# Proteins in exosome-enriched extracellular vesicles from wild-type mouse brain after intrastriatal PBS injection (1 to 214 of 1284)

Adult wild-type mice received a unilateral injection of phosphate-buffered saline into the right dorsal striatum. These mice are the controls for injection of alpha-synuclein preformed fibrils, which seed Parkinson's-like alpha-synuclein aggregation. One month later, extracellular vesicles enriched in exosomes were purified from the whole brain and their protein cargo was profiled by label-free mass spectrometry.

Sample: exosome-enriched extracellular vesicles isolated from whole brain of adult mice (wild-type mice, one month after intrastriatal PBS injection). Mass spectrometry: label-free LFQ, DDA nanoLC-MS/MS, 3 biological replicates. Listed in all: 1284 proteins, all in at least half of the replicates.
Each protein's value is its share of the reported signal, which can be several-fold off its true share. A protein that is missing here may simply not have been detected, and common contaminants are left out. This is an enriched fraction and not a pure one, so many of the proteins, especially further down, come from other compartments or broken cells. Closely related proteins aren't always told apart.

| gene | accession | protein | abundance (%) |
| --- | --- | --- | --- |
| Atp1b1 | P14094 | Sodium/potassium-transporting ATPase subunit beta-1 | 4.4 |
| Thy1 | P01831 | Thy-1 membrane glycoprotein | 3.3 |
| Atp1a3 | Q6PIC6 | Sodium/potassium-transporting ATPase subunit alpha-3 | 3.1 |
| Atp6v0c | P63082 | V-type proton ATPase 16 kDa proteolipid subunit c | 2.9 |
| Syp | Q62277 | Synaptophysin | 2.8 |
| Gpm6a | P35802 | Neuronal membrane glycoprotein M6-a | 2.8 |
| Plp1 | P60202 | Myelin proteolipid protein | 2.3 |
| Nptn | P97300 | Neuroplastin | 1.5 |
| Atp6v0a1 | Q9Z1G4 | V-type proton ATPase 116 kDa subunit a 1 | 1.1 |
| Atp1b2 | P14231 | Sodium/potassium-transporting ATPase subunit beta-2 | 1 |
| Gnao1 | P18872 | Guanine nucleotide-binding protein G(o) subunit alpha | 1 |
| Vdac1 | Q60932 | Non-selective voltage-gated ion channel VDAC1 | 0.88 |
| Tuba1b | P05213 | Tubulin alpha-1B chain | 0.86 |
| Syngr1 | O55100 | Synaptogyrin-1 | 0.83 |
| Sv2a | Q9JIS5 | Synaptic vesicle glycoprotein 2A | 0.82 |
| Syngr3 | Q8R191 | Synaptogyrin-3 | 0.79 |
| Gnb1 | P62874 | Guanine nucleotide-binding protein G(I)/G(S)/G(T) subunit beta-1 | 0.74 |
| Slc1a2 | P43006 | Excitatory amino acid transporter 2 | 0.73 |
| Slc17a7 | Q3TXX4 | Vesicular glutamate transporter 1 | 0.71 |
| Syt1 | P46096 | Synaptotagmin-1 | 0.7 |
| Sv2b | Q8BG39 | Synaptic vesicle glycoprotein 2B | 0.69 |
| Atp6v0d1 | P51863 | V-type proton ATPase subunit d 1 | 0.66 |
| Ckb | Q04447 | Creatine kinase B-type | 0.63 |
| Tubb4b | P68372 | Tubulin beta-4B chain | 0.61 |
| Ubc/Ubb/Rps27a/… | P0CG50 | Polyubiquitin-C | 0.6 |
| Vamp2/Vamp3 | P63044 | Vesicle-associated membrane protein 2 | 0.59 |
| Dpysl2 | O08553 | Dihydropyrimidinase-related protein 2 | 0.57 |
| Tspan7 | Q62283 | Tetraspanin-7 | 0.55 |
| Eno1 | P17182 | Alpha-enolase | 0.51 |
| Cnp | P16330 | 2',3'-cyclic-nucleotide 3'-phosphodiesterase | 0.49 |
| Mdh1 | P14152 | Malate dehydrogenase, cytoplasmic | 0.47 |
| Gapdh | P16858 | Glyceraldehyde-3-phosphate dehydrogenase | 0.47 |
| Slc25a3 | Q8VEM8 | Solute carrier family 25 member 3 | 0.47 |
| Rab6b | P61294 | Ras-related protein Rab-6B | 0.46 |
| Stx1b | P61264 | Syntaxin-1B | 0.46 |
| Atp2b2 | Q9R0K7 | Plasma membrane calcium-transporting ATPase 2 | 0.45 |
| Gpm6b | P35803 | Neuronal membrane glycoprotein M6-b | 0.45 |
| Slc6a11 | P31650 | Sodium- and chloride-dependent GABA transporter 3 | 0.44 |
| Calr | P14211 | Calreticulin | 0.43 |
| Stxbp1 | O08599 | Syntaxin-binding protein 1 | 0.43 |
| Atp1a1 | Q8VDN2 | Sodium/potassium-transporting ATPase subunit alpha-1 | 0.43 |
| Pgam1 | Q9DBJ1 | Phosphoglycerate mutase 1 | 0.42 |
| Aldoa | P05064 | Fructose-bisphosphate aldolase A | 0.42 |
| Cd47 | Q61735 | Leukocyte surface antigen CD47 | 0.41 |
| Prkcb | P68404 | Protein kinase C beta type | 0.41 |
| Pkm | P52480 | Pyruvate kinase PKM | 0.41 |
| Atp1a2 | Q6PIE5 | Sodium/potassium-transporting ATPase subunit alpha-2 | 0.41 |
| Slc1a3 | P56564 | Excitatory amino acid transporter 1 | 0.4 |
| Mtco2 | P00405 | Cytochrome c oxidase subunit 2 | 0.4 |
| Ppia | P17742 | Peptidyl-prolyl cis-trans isomerase A | 0.4 |
| Sod1 | P08228 | Superoxide dismutase [Cu-Zn] | 0.38 |
| Vdac2 | Q60930 | Non-selective voltage-gated ion channel VDAC2 | 0.38 |
| Tubb2a | Q7TMM9 | Tubulin beta-2A chain | 0.36 |
| Ldhb | P16125 | L-lactate dehydrogenase B chain | 0.35 |
| Gnb2 | P62880 | Guanine nucleotide-binding protein G(I)/G(S)/G(T) subunit beta-2 | 0.35 |
| Cox4i1 | P19783 | Cytochrome c oxidase subunit 4 isoform 1, mitochondrial | 0.35 |
| Prkcg | P63318 | Protein kinase C gamma type | 0.35 |
| Cntn1 | P12960 | Contactin-1 | 0.35 |
| Slc27a4 | Q91VE0 | Long-chain fatty acid transport protein 4 | 0.34 |
| Ncam1 | P13595 | Neural cell adhesion molecule 1 | 0.34 |
| Hspa8 | P63017 | Heat shock cognate 71 kDa protein | 0.32 |
| Slc32a1 | O35633 | Vesicular inhibitory amino acid transporter | 0.31 |
| Snap25 | P60879 | Synaptosomal-associated protein 25 | 0.31 |
| Slc6a1 | P31648 | Sodium- and chloride-dependent GABA transporter 1 | 0.31 |
| Dnajc5 | P60904 | DnaJ homolog subfamily C member 5 | 0.31 |
| Ckmt1 | P30275 | Creatine kinase U-type, mitochondrial | 0.3 |
| Basp1 | Q91XV3 | Brain acid soluble protein 1 | 0.3 |
| Canx | P35564 | Calnexin | 0.3 |
| Slc4a4 | O88343 | Electrogenic sodium bicarbonate cotransporter 1 | 0.3 |
| Ywhaz | P63101 | 14-3-3 protein zeta/delta | 0.29 |
| Hsp90aa1 | P07901 | Heat shock protein HSP 90-alpha | 0.28 |
| Slc12a5 | Q91V14 | Solute carrier family 12 member 5 | 0.28 |
| Slc3a2 | P10852 | Amino acid transporter heavy chain SLC3A2 | 0.27 |
| Tspan2 | Q922J6 | Tetraspanin-2 | 0.27 |
| Actg1 | P63260 | Actin, cytoplasmic 2 | 0.26 |
| Mbp | P04370 | Myelin basic protein | 0.26 |
| Vdac3 | Q60931 | Non-selective voltage-gated ion channel VDAC3 | 0.26 |
| Camk2a | P11798 | Calcium/calmodulin-dependent protein kinase type II subunit alpha | 0.26 |
| Pitpna | P53810 | Phosphatidylinositol transfer protein alpha isoform | 0.26 |
| Stx1a | O35526 | Syntaxin-1A | 0.26 |
| Hspa5 | P20029 | Endoplasmic reticulum chaperone BiP | 0.26 |
| Ntm | Q99PJ0 | Neurotrimin | 0.25 |
| Glul | P15105 | Glutamine synthetase | 0.25 |
| Ywhae | P62259 | 14-3-3 protein epsilon | 0.25 |
| Sirpa | P97797 | Tyrosine-protein phosphatase non-receptor type substrate 1 | 0.25 |
| Hsp90b1 | P08113 | Endoplasmin | 0.25 |
| Tpi1 | P17751 | Triosephosphate isomerase | 0.25 |
| Vsnl1 | P62761 | Visinin-like protein 1 | 0.24 |
| Cox5a | P12787 | Cytochrome c oxidase subunit 5A, mitochondrial | 0.24 |
| Slc25a4 | P48962 | ADP/ATP translocase 1 | 0.23 |
| Tuba4a | P68368 | Tubulin alpha-4A chain | 0.22 |
| Epb41l2 | O70318 | Band 4.1-like protein 2 | 0.21 |
| Eno2 | P17183 | Gamma-enolase | 0.21 |
| Mog | Q61885 | Myelin-oligodendrocyte glycoprotein | 0.2 |
| Atp2a2 | O55143 | Sarcoplasmic/endoplasmic reticulum calcium ATPase 2 | 0.2 |
| Cycs | P62897 | Cytochrome c, somatic | 0.2 |
| Calm3/Calm2/Calm1 | P0DP28 | Calmodulin-3 | 0.2 |
| Arf3/Arf1/Arf2 | P61205 | ADP-ribosylation factor 3 | 0.2 |
| Uchl1 | Q9R0P9 | Ubiquitin carboxyl-terminal hydrolase isozyme L1 | 0.2 |
| Anxa6 | P14824 | Annexin A6 | 0.2 |
| Uqcrc1 | Q9CZ13 | Cytochrome b-c1 complex subunit 1, mitochondrial | 0.2 |
| Tuba1a/Tuba3a | P68369 | Tubulin alpha-1A chain | 0.19 |
| Lsamp | Q8BLK3 | Limbic system-associated membrane protein | 0.19 |
| Synpr | Q8BGN8 | Synaptoporin | 0.19 |
| Cox6c | Q9CPQ1 | Cytochrome c oxidase subunit 6C | 0.19 |
| Cfl1 | P18760 | Cofilin-1 | 0.19 |
| Hba | P01942 | Hemoglobin subunit alpha | 0.19 |
| Gstm1 | P10649 | Glutathione S-transferase Mu 1 | 0.18 |
| Atp2b1 | G5E829 | Plasma membrane calcium-transporting ATPase 1 | 0.18 |
| Gap43 | P06837 | Neuromodulin | 0.18 |
| Slc17a6 | Q8BLE7 | Vesicular glutamate transporter 2 | 0.17 |
| Cd81 | P35762 | CD81 antigen | 0.17 |
| Negr1 | Q80Z24 | Neuronal growth regulator 1 | 0.17 |
| Atp5mf | P56135 | ATP synthase F(0) complex subunit f, mitochondrial | 0.17 |
| Tubb5 | P99024 | Tubulin beta-5 chain | 0.17 |
| Cds2 | Q99L43 | Phosphatidate cytidylyltransferase 2 | 0.16 |
| Got1 | P05201 | Aspartate aminotransferase, cytoplasmic | 0.16 |
| Slc2a1 | P17809 | Solute carrier family 2, facilitated glucose transporter member 1 | 0.16 |
| Uqcrc2 | Q9DB77 | Cytochrome b-c1 complex subunit 2, mitochondrial | 0.16 |
| Rtn1 | Q8K0T0 | Reticulon-1 | 0.16 |
| Gnai1 | B2RSH2 | Guanine nucleotide-binding protein G(i) subunit alpha-1 | 0.16 |
| Dpp6 | Q9Z218 | A-type potassium channel modulatory protein DPP6 | 0.15 |
| Atp6ap2 | Q9CYN9 | Renin receptor | 0.15 |
| Mdh2 | P08249 | Malate dehydrogenase, mitochondrial | 0.15 |
| Rab1a | P62821 | Ras-related protein Rab-1A | 0.15 |
| Ptprz1 | B9EKR1 | Receptor-type tyrosine-protein phosphatase zeta | 0.15 |
| Pdia3 | P27773 | Protein disulfide-isomerase A3 | 0.15 |
| Gpi | P06745 | Glucose-6-phosphate isomerase | 0.15 |
| Ttyh1 | Q9D3A9 | Protein tweety homolog 1 | 0.14 |
| Aldoc | P05063 | Fructose-bisphosphate aldolase C | 0.14 |
| M6pr | P24668 | Cation-dependent mannose-6-phosphate receptor | 0.14 |
| Slc2a3 | P32037 | Solute carrier family 2, facilitated glucose transporter member 3 | 0.14 |
| Dpp10 | Q6NXK7 | Inactive dipeptidyl peptidase 10 | 0.14 |
| Ppib | P24369 | Peptidyl-prolyl cis-trans isomerase B | 0.14 |
| Ndufa4 | Q62425 | Cytochrome c oxidase subunit NDUFA4 | 0.14 |
| Cadm3 | Q99N28 | Cell adhesion molecule 3 | 0.13 |
| Gria2 | P23819 | Glutamate receptor 2 | 0.13 |
| Uqcr10 | Q8R1I1 | Cytochrome b-c1 complex subunit 9 | 0.13 |
| Uqcrh | P99028 | Cytochrome b-c1 complex subunit 6, mitochondrial | 0.13 |
| Nsf | P46460 | Vesicle-fusing ATPase | 0.13 |
| Pgk1 | P09411 | Phosphoglycerate kinase 1 | 0.13 |
| Hk1 | P17710 | Hexokinase-1 | 0.13 |
| Ywhag | P61982 | 14-3-3 protein gamma | 0.13 |
| Eef1a2 | P62631 | Elongation factor 1-alpha 2 | 0.13 |
| Prrt2 | E9PUL5 | Proline-rich transmembrane protein 2 | 0.13 |
| Tmed10 | Q9D1D4 | Transmembrane emp24 domain-containing protein 10 | 0.13 |
| Scn2b | Q56A07 | Sodium channel regulatory subunit beta-2 | 0.13 |
| Uqcrb | Q9D855 | Cytochrome b-c1 complex subunit 7 | 0.13 |
| Tnr | Q8BYI9 | Tenascin-R | 0.13 |
| Napb | P28663 | Beta-soluble NSF attachment protein | 0.12 |
| Anxa5 | P48036 | Annexin A5 | 0.12 |
| Rac1/Rac2 | P63001 | Ras-related C3 botulinum toxin substrate 1 | 0.12 |
| Prkca | P20444 | Protein kinase C alpha type | 0.12 |
| Pebp1 | P70296 | Phosphatidylethanolamine-binding protein 1 | 0.12 |
| Syn1 | O88935 | Synapsin-1 | 0.12 |
| Tmem30a | Q8VEK0 | Cell cycle control protein 50A | 0.12 |
| Lgi1 | Q9JIA1 | Leucine-rich glioma-inactivated protein 1 | 0.12 |
| Slc6a17 | Q8BJI1 | Sodium-dependent neutral amino acid transporter SLC6A17 | 0.11 |
| Mag | P20917 | Myelin-associated glycoprotein | 0.11 |
| Scn1b | P97952 | Sodium channel regulatory subunit beta-1 | 0.11 |
| Ca2 | P00920 | Carbonic anhydrase 2 | 0.11 |
| Atp8a1 | P70704 | Phospholipid-transporting ATPase IA | 0.11 |
| Slc8a2 | Q8K596 | Sodium/calcium exchanger 2 | 0.11 |
| Tubb4a | Q9D6F9 | Tubulin beta-4A chain | 0.11 |
| Bsg | P18572 | Basigin | 0.11 |
| Rab3a | P63011 | Ras-related protein Rab-3A | 0.11 |
| Cd82 | P40237 | CD82 antigen | 0.11 |
| Got2 | P05202 | Aspartate aminotransferase, mitochondrial | 0.11 |
| Tmx4 | Q8C0L0 | Thioredoxin-related transmembrane protein 4 | 0.11 |
| Atp1b3 | P97370 | Sodium/potassium-transporting ATPase subunit beta-3 | 0.11 |
| Gnai2 | P08752 | Guanine nucleotide-binding protein G(i) subunit alpha-2 | 0.11 |
| Snca | O55042 | Alpha-synuclein | 0.1 |
| Alb | P07724 | Albumin | 0.1 |
| Slc25a5 | P51881 | ADP/ATP translocase 2 | 0.1 |
| Rap1b | Q99JI6 | Ras-related protein Rap-1b | 0.1 |
| Cadm2 | Q8BLQ9 | Cell adhesion molecule 2 | 0.1 |
| Uqcrfs1 | Q9CR68 | Cytochrome b-c1 complex subunit Rieske, mitochondrial | 0.1 |
| Cd9 | P40240 | CD9 antigen | 0.1 |
| Prnp | P04925 | Major prion protein | 0.1 |
| P4hb | P09103 | Protein disulfide-isomerase | 0.1 |
| Gpr37l1 | Q99JG2 | G-protein coupled receptor 37-like 1 | 0.1 |
| Hsp90ab1 | P11499 | Heat shock protein HSP 90-beta | 0.099 |
| Prdx2 | Q61171 | Peroxiredoxin-2 | 0.099 |
| Tubb3 | Q9ERD7 | Tubulin beta-3 chain | 0.097 |
| Scn2a | B1AWN6 | Sodium channel protein type 2 subunit alpha | 0.097 |
| Fkbp2 | P45878 | Peptidyl-prolyl cis-trans isomerase FKBP2 | 0.096 |
| Camk2b | P28652 | Calcium/calmodulin-dependent protein kinase type II subunit beta | 0.096 |
| Lamp1 | P11438 | Lysosome-associated membrane glycoprotein 1 | 0.095 |
| Cyc1 | Q9D0M3 | Cytochrome c1, heme protein, mitochondrial | 0.095 |
| Gnaq | P21279 | Guanine nucleotide-binding protein G(q) subunit alpha | 0.095 |
| Ly6h | Q9WUC3 | Lymphocyte antigen 6H | 0.094 |
| Nceh1 | Q8BLF1 | Neutral cholesterol ester hydrolase 1 | 0.094 |
| Atp6ap1 | Q9R1Q9 | V-type proton ATPase subunit S1 | 0.094 |
| Ldha | P06151 | L-lactate dehydrogenase A chain | 0.094 |
| Nrn1 | Q8CFV4 | Neuritin | 0.094 |
| Plpp3 | Q99JY8 | Phospholipid phosphatase 3 | 0.093 |
| Dbi | P31786 | Acyl-CoA-binding protein | 0.093 |
| Gstp1/Gstp2 | P19157 | Glutathione S-transferase P 1 | 0.092 |
| Sncb | Q91ZZ3 | Beta-synuclein | 0.092 |
| Apmap | Q9D7N9 | Adipocyte plasma membrane-associated protein | 0.091 |
| Tppp | Q7TQD2 | Tubulin polymerization-promoting protein | 0.09 |
| Atp5pb | Q9CQQ7 | ATP synthase peripheral stalk subunit b, mitochondrial | 0.088 |
| Fkbp1a | P26883 | Peptidyl-prolyl cis-trans isomerase FKBP1A | 0.087 |
| Ap2s1 | P62743 | AP-2 complex subunit sigma | 0.087 |
| Endod1 | Q8C522 | Endonuclease domain-containing 1 protein | 0.087 |
| Gabrb2 | P63137 | Gamma-aminobutyric acid receptor subunit beta-2 | 0.087 |
| Arl8b | Q9CQW2 | ADP-ribosylation factor-like protein 8B | 0.086 |
| Tmed9 | Q99KF1 | Transmembrane emp24 domain-containing protein 9 | 0.086 |
| Rhoa/Rhoc | Q9QUI0 | Transforming protein RhoA | 0.086 |
| Gdi1 | P50396 | Rab GDP dissociation inhibitor alpha | 0.086 |
| Cox5b | P19536 | Cytochrome c oxidase subunit 5B, mitochondrial | 0.086 |
| Lamp5 | Q9D387 | Lysosome-associated membrane glycoprotein 5 | 0.085 |
| Aqp4 | P55088 | Aquaporin-4 | 0.085 |
| Alcam | Q61490 | CD166 antigen | 0.085 |

The most abundant proteins are neuronal membrane and synaptic vesicle components, including synaptophysin, SV2A and SV2B, synaptogyrins, synaptotagmin-1 and the vesicular glutamate transporter VGLUT1, together with Na+/K+-ATPase and V-type ATPase subunits, Thy-1 and the myelin protein PLP1. This mix is consistent with vesicles released by neurons and glia.